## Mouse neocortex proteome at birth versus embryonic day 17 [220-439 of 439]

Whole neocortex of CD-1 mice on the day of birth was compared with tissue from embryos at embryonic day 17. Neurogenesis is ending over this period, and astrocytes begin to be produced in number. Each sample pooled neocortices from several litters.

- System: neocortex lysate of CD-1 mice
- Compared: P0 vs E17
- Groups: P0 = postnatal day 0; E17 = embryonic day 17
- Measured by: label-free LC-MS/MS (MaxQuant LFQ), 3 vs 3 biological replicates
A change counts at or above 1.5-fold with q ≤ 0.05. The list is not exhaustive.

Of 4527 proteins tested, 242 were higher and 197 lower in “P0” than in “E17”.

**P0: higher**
- F-box/WD repeat-containing protein 9 (Fbxw9) | 2x, 3/3 agree, q=0.05
- Protein furry homolog (Fry) | 2x, 3/3 agree, q=0.04
- Plasma membrane calcium-transporting ATPase 2 (Atp2b2) | 2x, 3/3 agree, q=0.009
- Phosphatidylinositol 5-phosphate 4-kinase type-2 alpha (Pip4k2a) | 2x, 3/3 agree, q=0.02
- Creatine kinase U-type, mitochondrial (Ckmt1) | 2x, 3/3 agree, q=0.004
- Microtubule-associated protein (Mapt) | 2x, 3/3 agree, q=0.01
- Fibronectin (Fn1) | 2x, 3/3 agree, q=0.05
- Protein Aster-B (Gramd1b) | 2x, 3/3 agree, q=0.03
- Receptor-type tyrosine-protein phosphatase zeta (Ptprz1) | 2x, 3/3 agree, q=0.006
- EH domain-containing protein 3 (Ehd3) | 2x, 3/3 agree, q=0.006
- Synaptogyrin-3 (Syngr3) | 2x, 3/3 agree, q=0.02
- Acyl-coenzyme A thioesterase MBLAC2 (Mblac2) | 2x, 3/3 agree, q=0.04
- Long-chain-fatty-acid--CoA ligase 4 (Acsl4) | 2x, 3/3 agree, q=0.04
- Glutaredoxin-1 (Glrx) | 2x, 3/3 agree, q=0.04
- Growth arrest-specific protein 7 (Gas7) | 2x, 3/3 agree, q=0.01
- Albumin (Alb) | 2x, 3/3 agree, q=0.005
- Cytochrome c oxidase assembly factor 7 (Coa7) | 2x, 3/3 agree, q=0.006
- Band 4.1-like protein 1 (Epb41l1) | 2x, 3/3 agree, q=0.01
- Kinesin-like protein KIF3B (Kif3b) | 1.9x, 3/3 agree, q=0.008
- Tubulin polymerization-promoting protein (Tppp) | 1.9x, 3/3 agree, q=0.04
- Synaptosomal-associated protein 25 (Snap25) | 1.9x, 3/3 agree, q=0.02
- Synaptojanin-1 (Synj1) | 1.9x, 3/3 agree, q=0.005
- Secretory carrier-associated membrane protein 5 (Scamp5) | 1.9x, 3/3 agree, q=0.02
- Apolipoprotein E (Apoe) | 1.9x, 3/3 agree, q=0.01
- Cytosolic acyl coenzyme A thioester hydrolase (Acot7) | 1.9x, 3/3 agree, q=0.004
- Ras-related protein Rab-4B (Rab4b) | 1.9x, 3/3 agree, q=0.02
- Asparagine synthetase [glutamine-hydrolyzing] (Asns) | 1.9x, 3/3 agree, q=0.03
- Latrophilin-3 (Adgrl3) | 1.9x, 3/3 agree, q=0.02
- Synaptotagmin-1 (Syt1) | 1.9x, 3/3 agree, q=0.02
- Caskin-1 (Caskin1) | 1.9x, 3/3 agree, q=0.01
- Phytanoyl-CoA hydroxylase-interacting protein-like (Phyhipl) | 1.9x, 3/3 agree, q=0.01
- Hexokinase-1 (Hk1) | 1.9x, 3/3 agree, q=0.009
- Ankyrin 2, brain (Ank2) | 1.9x, 3/3 agree, q=0.006
- Beta-soluble NSF attachment protein (Napb) | 1.9x, 3/3 agree, q=0.01
- Glycerol-3-phosphate dehydrogenase 1-like protein (Gpd1l) | 1.9x, 3/3 agree, q=0.004
- Phosphomannomutase 1 (Pmm1) | 1.9x, 3/3 agree, q=0.03
- Sphingomyelin phosphodiesterase 3 (Smpd3) | 1.9x, 3/3 agree, q=0.04
- Dynamin-3 (Dnm3) | 1.9x, 3/3 agree, q=0.008
- Gamma-soluble NSF attachment protein (Napg) | 1.8x, 3/3 agree, q=0.02
- Methyl-CpG-binding protein 2 (Mecp2) | 1.8x, 3/3 agree, q=0.04
- Homer protein homolog 1 (Homer1) | 1.8x, 3/3 agree, q=0.03
- Glutamate receptor (Gria2) | 1.8x, 3/3 agree, q=0.04
- V-type proton ATPase subunit d 1 (Atp6v0d1) | 1.8x, 3/3 agree, q=0.02
- Peroxisomal acyl-coenzyme A oxidase 1 (Acox1) | 1.8x, 3/3 agree, q=0.01
- Lysosomal alpha-glucosidase (Gaa) | 1.8x, 3/3 agree, q=0.05
- Rho guanine nucleotide exchange factor 26 (Arhgef26) | 1.8x, 3/3 agree, q=0.04
- Tropomyosin 3, gamma (Tpm3) | 1.8x, 3/3 agree, q=0.01
- Protein PALS2 (Pals2) | 1.8x, 3/3 agree, q=0.02
- Synapsin-1 (Syn1) | 1.8x, 3/3 agree, q=0.02
- Ubiquitin carboxyl-terminal hydrolase 46 (Usp46) | 1.8x, 3/3 agree, q=0.04
- Carboxypeptidase E (Cpe) | 1.8x, 3/3 agree, q=0.008
- Sideroflexin-3 (Sfxn3) | 1.8x, 3/3 agree, q=0.03
- Rho-related GTP-binding protein RhoB (Rhob) | 1.8x, 3/3 agree, q=0.008
- Rho GTPase-activating protein 33 (Arhgap33) | 1.8x, 3/3 agree, q=0.02
- SH3 and multiple ankyrin repeat domains protein 1 (Shank1) | 1.8x, 3/3 agree, q=0.03
- Dystrophia myotonica WD repeat-containing protein (Dmwd) | 1.8x, 3/3 agree, q=0.03
- Retinol dehydrogenase 11 (Rdh11) | 1.8x, 3/3 agree, q=0.01
- Protein kinase C epsilon type (Prkce) | 1.8x, 3/3 agree, q=0.02
- Calcium/calmodulin-dependent protein kinase type II subunit beta (Camk2b) | 1.8x, 3/3 agree, q=0.009
- Guanine nucleotide-binding protein G(I)/G(S)/G(O) subunit gamma-2 (Gng2) | 1.8x, 3/3 agree, q=0.008
- Tripartite motif-containing protein 3 (Trim3) | 1.8x, 3/3 agree, q=0.03
- Endophilin-B1 (Sh3glb1) | 1.8x, 3/3 agree, q=0.01
- Glutathione S-transferase omega-1 (Gsto1) | 1.8x, 3/3 agree, q=0.01
- Ras-related protein Rab-31 (Rab31) | 1.7x, 3/3 agree, q=0.04
- Rap1 GTPase-GDP dissociation stimulator 1 (Rap1gds1) | 1.7x, 3/3 agree, q=0.01
- Microtubule-associated protein 1A (Map1a) | 1.7x, 3/3 agree, q=0.006
- FERM, ARHGEF and pleckstrin domain-containing protein 1 (Farp1) | 1.7x, 3/3 agree, q=0.009
- Clathrin light chain B (Cltb) | 1.7x, 3/3 agree, q=0.05
- Membrane-associated phosphatidylinositol transfer protein 2 (Pitpnm2) | 1.7x, 3/3 agree, q=0.04
- Guanine nucleotide-binding protein G(o) subunit alpha (Gnao1) | 1.7x, 3/3 agree, q=0.009
- Cell adhesion molecule 3 (Cadm3) | 1.7x, 3/3 agree, q=0.05
- Sorting nexin-27 (Snx27) | 1.7x, 3/3 agree, q=0.01
- Spectrin beta chain, non-erythrocytic 1 (Sptbn1) | 1.7x, 3/3 agree, q=0.009
- Adhesion G protein-coupled receptor L2 (Adgrl2) | 1.7x, 3/3 agree, q=0.04
- Tripartite motif-containing protein 46 (Trim46) | 1.7x, 3/3 agree, q=0.03
- Adhesion G protein-coupled receptor L1 (Adgrl1) | 1.7x, 3/3 agree, q=0.01
- cAMP-dependent protein kinase type I-beta regulatory subunit (Prkar1b) | 1.7x, 3/3 agree, q=0.03
- Iduronate 2-sulfatase (Ids) | 1.7x, 3/3 agree, q=0.03
- Actin-related protein 2/3 complex subunit 2 (Arpc2) | 1.7x, 3/3 agree, q=0.01
- Protein FAM171A2 (Fam171a2) | 1.7x, 3/3 agree, q=0.02
- Calcium/calmodulin-dependent protein kinase type 1D (Camk1d) | 1.7x, 3/3 agree, q=0.04
- Echinoderm microtubule-associated protein-like 1 (Eml1) | 1.7x, 3/3 agree, q=0.03
- CDKN2AIP N-terminal-like protein (Cdkn2aipnl) | 1.7x, 3/3 agree, q=0.04
- Diphosphomevalonate decarboxylase (Mvd) | 1.7x, 3/3 agree, q=0.03
- Dip2c protein (Dip2c) | 1.7x, 3/3 agree, q=0.04
- Synapsin-2 (Syn2) | 1.7x, 3/3 agree, q=0.03
- TBC1 domain family member 24 (Tbc1d24) | 1.7x, 3/3 agree, q=0.01
- Protein LSM14 homolog B (Lsm14b) | 1.7x, 3/3 agree, q=0.02
- Syntaxin-binding protein 1 (Stxbp1) | 1.7x, 3/3 agree, q=0.009
- Cytohesin-2 (Cyth2) | 1.7x, 3/3 agree, q=0.04
- Vesicle-fusing ATPase (Nsf) | 1.7x, 3/3 agree, q=0.008
- DNA repair endonuclease XPF (Ercc4) | 1.7x, 3/3 agree, q=0.04
- Leucine-rich repeat flightless-interacting protein 1 (Lrrfip1) | 1.7x, 3/3 agree, q=0.02
- Ras-related protein Rab-6B (Rab6b) | 1.6x, 3/3 agree, q=0.03
- Farnesyl pyrophosphate synthase (Fdps) | 1.6x, 3/3 agree, q=0.01
- 1-phosphatidylinositol 4,5-bisphosphate phosphodiesterase beta-1 (Plcb1) | 1.6x, 3/3 agree, q=0.01
- Neural cell adhesion molecule 1 (Ncam1) | 1.6x, 3/3 agree, q=0.01
- Mitochondrial 10-formyltetrahydrofolate dehydrogenase (Aldh1l2) | 1.6x, 3/3 agree, q=0.03
- Dihydropyrimidinase-related protein 5 (Dpysl5) | 1.6x, 3/3 agree, q=0.008
- Ras GTPase-activating protein 3 (Rasa3) | 1.6x, 3/3 agree, q=0.04
- Guanine nucleotide exchange factor MSS4 (Rabif) | 1.6x, 3/3 agree, q=0.02
- 2-oxoglutarate dehydrogenase complex component E1 (Ogdh) | 1.6x, 3/3 agree, q=0.01
- Neuron-specific calcium-binding protein hippocalcin (Hpca) | 1.6x, 3/3 agree, q=0.02
- Vacuolar protein sorting-associated protein 8 homolog (Vps8) | 1.6x, 3/3 agree, q=0.04
- Succinyl-CoA:3-ketoacid coenzyme A transferase 1, mitochondrial (Oxct1) | 1.6x, 3/3 agree, q=0.02
- V-type proton ATPase 116 kDa subunit a 1 (Atp6v0a1) | 1.6x, 3/3 agree, q=0.01
- Stathmin-4 (Stmn4) | 1.6x, 3/3 agree, q=0.04
- Leucine-rich repeat and fibronectin type-III domain-containing protein 4 (Lrfn4) | 1.6x, 3/3 agree, q=0.03
- ADP-ribosylhydrolase ARH3 (Adprs) | 1.6x, 3/3 agree, q=0.04
- Armadillo repeat-containing protein 1 (Armc1) | 1.6x, 3/3 agree, q=0.04
- Adaptin ear-binding coat-associated protein 1 (Necap1) | 1.6x, 3/3 agree, q=0.04
- Microtubule-associated protein 2 (Map2) | 1.6x, 3/3 agree, q=0.01
- Neurofilament light polypeptide (Nefl) | 1.6x, 3/3 agree, q=0.02
- Syntaxin-1B (Stx1b) | 1.6x, 3/3 agree, q=0.04
- Density-regulated protein (Denr) | 1.6x, 3/3 agree, q=0.04
- Lymphocyte antigen 6H (Ly6h) | 1.6x, 3/3 agree, q=0.04
- Vesicle transport through interaction with t-SNAREs homolog 1B (Vti1b) | 1.6x, 3/3 agree, q=0.04
- Liprin-alpha-3 (Ppfia3) | 1.6x, 3/3 agree, q=0.04
- Adenylate kinase isoenzyme 1 (Ak1) | 1.5x, 3/3 agree, q=0.02
- Phosphofurin acidic cluster sorting protein 2 (Pacs2) | 1.5x, 3/3 agree, q=0.04
- Ephrin-B3 (Efnb3) | 1.5x, 3/3 agree, q=0.04
- SWI/SNF-related matrix-associated actin-dependent regulator of chromatin subfamily A member 1 (Smarca1) | 1.5x, 3/3 agree, q=0.03
- Synaptosomal-associated protein 47 (Snap47) | 1.5x, 3/3 agree, q=0.03
- Protein phosphatase 3 catalytic subunit alpha (Ppp3ca) | 1.5x, 3/3 agree, q=0.02
- Ganglioside-induced differentiation-associated protein 1 (Gdap1) | 1.5x, 3/3 agree, q=0.05
- cAMP-dependent protein kinase catalytic subunit beta (Prkacb) | 1.5x, 3/3 agree, q=0.05
- Poly(rC)-binding protein 3 (Pcbp3) | 1.5x, 3/3 agree, q=0.04
- Inosine-5'-monophosphate dehydrogenase 1 (Impdh1) | 1.5x, 3/3 agree, q=0.05
- Transcription elongation factor A protein-like 5 (Tceal5) | 1.5x, 3/3 agree, q=0.04
- Tubulin-specific chaperone E (Tbce) | 1.5x, 3/3 agree, q=0.04
- Rap guanine nucleotide exchange factor 2 (Rapgef2) | 1.5x, 3/3 agree, q=0.05
- N-acetyl-D-glucosamine kinase (Nagk) | 1.5x, 3/3 agree, q=0.04

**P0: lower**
- Centromere/kinetochore protein zw10 homolog (Zw10) | 1.9x, 3/3 agree, q=0.04
- Ras GTPase-activating-like protein IQGAP2 (Iqgap2) | 1.9x, 2/2 agree, q=0.04
- Transcription elongation factor SPT5 (Supt5h) | 1.9x, 3/3 agree, q=0.05
- Transformation/transcription domain-associated protein (Trrap) | 1.9x, 3/3 agree, q=0.004
- mRNA turnover protein 4 homolog (Mrto4) | 1.9x, 3/3 agree, q=0.02
- Glutathione S-transferase A4 (Gsta4) | 1.9x, 3/3 agree, q=0.02
- Paired amphipathic helix protein Sin3a (Sin3a) | 1.9x, 3/3 agree, q=0.03
- Ankycorbin (Rai14) | 1.9x, 3/3 agree, q=0.01
- U4/U6 small nuclear ribonucleoprotein Prp4 (Prpf4) | 1.8x, 3/3 agree, q=0.04
- Lysine-specific histone demethylase 1A (Kdm1a) | 1.8x, 3/3 agree, q=0.01
- E3 SUMO-protein ligase RanBP2 (Ranbp2) | 1.8x, 3/3 agree, q=0.02
- Transcription factor SOX-5 (Sox5) | 1.8x, 3/3 agree, q=0.008
- Thymidylate kinase (Dtymk) | 1.8x, 3/3 agree, q=0.02
- Ribonuclease H2 subunit C (Rnaseh2c) | 1.8x, 2/2 agree, q=0.04
- Nuclear pore membrane glycoprotein 210 (Nup210) | 1.8x, 3/3 agree, q=0.03
- Polypyrimidine tract-binding protein 1 (Ptbp1) | 1.8x, 3/3 agree, q=0.006
- Chloride intracellular channel protein 4 (Clic4) | 1.8x, 3/3 agree, q=0.006
- Pachytene checkpoint protein 2 homolog (Trip13) | 1.8x, 3/3 agree, q=0.05
- Proteasome adapter and scaffold protein ECM29 (Ecpas) | 1.8x, 3/3 agree, q=0.04
- Eukaryotic translation initiation factor 5 (Eif5) | 1.8x, 3/3 agree, q=0.01
- Trifunctional enzyme subunit beta, mitochondrial (Hadhb) | 1.8x, 3/3 agree, q=0.01
- Nestin (Nes) | 1.7x, 3/3 agree, q=0.01
- U4/U6.U5 tri-snRNP-associated protein 1 (Sart1) | 1.7x, 3/3 agree, q=0.03
- Adenosylhomocysteinase (Ahcy) | 1.7x, 3/3 agree, q=0.004
- Protein DEK (Dek) | 1.7x, 3/3 agree, q=0.02
- Talin-1 (Tln1) | 1.7x, 3/3 agree, q=0.02
- Ubiquitin carboxyl-terminal hydrolase 39 (Usp39) | 1.7x, 3/3 agree, q=0.02
- Protein Red (Ik) | 1.7x, 3/3 agree, q=0.01
- Polycomb protein EED (Eed) | 1.7x, 3/3 agree, q=0.05
- Transcription elongation factor SPT4-B (Supt4h1b/Supt4h1a) | 1.7x, 3/3 agree, q=0.02
- E3 ubiquitin-protein ligase CBL (Cbl) | 1.7x, 3/3 agree, q=0.05
- TATA-box binding protein associated factor 4 (Taf4) | 1.7x, 3/3 agree, q=0.04
- Flap endonuclease 1 (Fen1) | 1.7x, 3/3 agree, q=0.009
- Programmed cell death protein 4 (Pdcd4) | 1.7x, 3/3 agree, q=0.05
- Set1/Ash2 histone methyltransferase complex subunit ASH2 (Ash2l) | 1.7x, 3/3 agree, q=0.01
- RNA-binding protein Musashi homolog 1 (Msi1) | 1.7x, 3/3 agree, q=0.04
- NmrA-like family domain-containing protein 1 (Nmral1) | 1.7x, 3/3 agree, q=0.02
- Acireductone dioxygenase (Adi1) | 1.7x, 3/3 agree, q=0.02
- High mobility group nucleosome-binding domain-containing protein 5 (Hmgn5) | 1.7x, 3/3 agree, q=0.02
- Poly [ADP-ribose] polymerase 1 (Parp1) | 1.7x, 3/3 agree, q=0.02
- Gamma-tubulin complex component 3 (Tubgcp3) | 1.7x, 3/3 agree, q=0.05
- Protein phosphatase 1G (Ppm1g) | 1.7x, 3/3 agree, q=0.04
- D-3-phosphoglycerate dehydrogenase (Phgdh) | 1.7x, 3/3 agree, q=0.02
- Transmembrane protein 33 (Tmem33) | 1.7x, 3/3 agree, q=0.04
- C-1-tetrahydrofolate synthase, cytoplasmic (Mthfd1) | 1.7x, 3/3 agree, q=0.01
- Melanoma-associated antigen D1 (Maged1) | 1.7x, 3/3 agree, q=0.05
- Structural maintenance of chromosomes flexible hinge domain-containing protein 1 (Smchd1) | 1.7x, 3/3 agree, q=0.04
- DnaJ homolog subfamily C member 9 (Dnajc9) | 1.7x, 3/3 agree, q=0.04
- Serine hydroxymethyltransferase, mitochondrial (Shmt2) | 1.6x, 3/3 agree, q=0.01
- Inosine-5'-monophosphate dehydrogenase 2 (Impdh2) | 1.6x, 3/3 agree, q=0.01
- Apoptosis inhibitor 5 (Api5) | 1.6x, 3/3 agree, q=0.04
- Actin-like protein 6A (Actl6a) | 1.6x, 3/3 agree, q=0.02
- Double-strand break repair protein MRE11 (Mre11) | 1.6x, 3/3 agree, q=0.05
- Small ribosomal subunit protein eS17 (Rps17) | 1.6x, 3/3 agree, q=0.02
- Centrosomal protein of 131 kDa (Cep131) | 1.6x, 3/3 agree, q=0.05
- U6 snRNA-associated Sm-like protein LSm2 (Lsm2) | 1.6x, 3/3 agree, q=0.04
- Selenoprotein H (Selenoh) | 1.6x, 3/3 agree, q=0.04
- SUN domain-containing protein 2 (Sun2) | 1.6x, 3/3 agree, q=0.03
- Serine/arginine-rich splicing factor 7 (Srsf7) | 1.6x, 3/3 agree, q=0.01
- Ubiquitin-fold modifier-conjugating enzyme 1 (Ufc1) | 1.6x, 3/3 agree, q=0.05
- Pre-mRNA-splicing factor SYF1 (Xab2) | 1.6x, 3/3 agree, q=0.04
- Alpha-taxilin (Txlna) | 1.6x, 3/3 agree, q=0.04
- Ribonucleoprotein PTB-binding 1 (Raver1) | 1.6x, 3/3 agree, q=0.02
- Cysteine and glycine-rich protein 2 (Csrp2) | 1.6x, 3/3 agree, q=0.03
- Copine-1 (Cpne1) | 1.6x, 3/3 agree, q=0.02
- Histone H2A.V (H2az2/H2az1) | 1.6x, 3/3 agree, q=0.04
- Peptidyl-prolyl cis-trans isomerase FKBP4 (Fkbp4) | 1.6x, 3/3 agree, q=0.009
- Isovaleryl-CoA dehydrogenase, mitochondrial (Ivd) | 1.6x, 3/3 agree, q=0.04
- ADP/ATP translocase 2 (Slc25a5) | 1.6x, 3/3 agree, q=0.05
- Nuclear cap-binding protein subunit 2 (Ncbp2) | 1.6x, 3/3 agree, q=0.04
- Isocitrate dehydrogenase [NADP], mitochondrial (Idh2) | 1.6x, 3/3 agree, q=0.03
- DNA-directed RNA polymerase II subunit RPB1 (Polr2a) | 1.6x, 3/3 agree, q=0.02
- Regulator of chromosome condensation (Rcc1) | 1.6x, 3/3 agree, q=0.05
- Nuclear factor 1 (Nfix) | 1.6x, 3/3 agree, q=0.03
- Phosphoserine phosphatase (Psph) | 1.6x, 3/3 agree, q=0.03
- Calcium load-activated calcium channel (Tmco1) | 1.5x, 3/3 agree, q=0.05
- SWI/SNF complex subunit SMARCC1 (Smarcc1) | 1.5x, 3/3 agree, q=0.04
- E3 ubiquitin-protein ligase NEDD4-like (Nedd4l) | 1.5x, 3/3 agree, q=0.01
- Insulin-like growth factor 2 mRNA-binding protein 3 (Igf2bp3) | 1.5x, 3/3 agree, q=0.02
- Large ribosomal subunit protein eL33 (Rpl35a) | 1.5x, 3/3 agree, q=0.03
- Nuclear mitotic apparatus protein 1 (Numa1) | 1.5x, 3/3 agree, q=0.05
- U6 snRNA-associated Sm-like protein LSm8 (Lsm8) | 1.5x, 3/3 agree, q=0.02
- Chloride intracellular channel protein 1 (Clic1) | 1.5x, 3/3 agree, q=0.02
- Nucleoporin Nup37 (Nup37) | 1.5x, 3/3 agree, q=0.04
- Histone H4 (H4c1) | 1.5x, 3/3 agree, q=0.03
- Glutathione S-transferase P 1 (Gstp1/Gstp2) | 1.5x, 3/3 agree, q=0.01
- Mothers against decapentaplegic homolog 4 (Smad4) | 1.5x, 3/3 agree, q=0.03
- Twinfilin-1 (Twf1) | 1.5x, 3/3 agree, q=0.04